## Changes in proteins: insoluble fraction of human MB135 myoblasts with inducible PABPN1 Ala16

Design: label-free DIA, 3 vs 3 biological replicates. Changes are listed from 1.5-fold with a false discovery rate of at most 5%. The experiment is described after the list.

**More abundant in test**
Gene,Fold,Replicates agreeing,q
PABPN1,10×,3/3,0.002
LOXL4,5×,3/3,0.03
IGF2BP2,3.2×,3/3,0.02
IGF2BP3/IGF2BP1/IGF2BP2,2.5×,3/3,0.03

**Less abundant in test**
Gene,Fold,Replicates agreeing,q
BMP1,5.9×,2/2,0.04
ACADVL,5.2×,3/3,0.01
SLFN5,4.4×,3/3,0.02
KIFC1,4.2×,3/3,0.02
IDH3A,3.7×,3/3,0.03
RPA3,3.5×,3/3,0.03
SSBP1,2.8×,3/3,0.03
ETFA,2.8×,3/3,0.03
IMPDH2,2.4×,3/3,0.03
LRPPRC,2.2×,3/3,0.03

The two groups: doxycycline-induced expanded PABPN1 (Ala16) vs vehicle. Proliferating MB135 myoblasts were induced with doxycycline to express expanded PABPN1 (Ala16), or given vehicle. The detergent-insoluble pellet left after cytosolic and nuclear extraction was then compared. In oculopharyngeal muscular dystrophy, expanded PABPN1 forms insoluble nuclear aggregates that can trap other RNA-binding proteins.

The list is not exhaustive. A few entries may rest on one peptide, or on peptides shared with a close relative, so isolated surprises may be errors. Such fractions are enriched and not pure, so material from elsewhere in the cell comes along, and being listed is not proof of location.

PABPN1 rises sharply in the insoluble material, together with the RNA-binding protein IGF2BP2 and a signal shared by IGF2BP3, IGF2BP1 and IGF2BP2. Several mitochondrial proteins are lower, including ACADVL, IDH3A, ETFA, SSBP1 and LRPPRC. Because the control is vehicle rather than doxycycline-treated parental cells, a contribution from doxycycline's known effect on mitochondria cannot be excluded. The replicates are repeat cultures of one immortalized cell clone from a single donor, not cells from different individuals.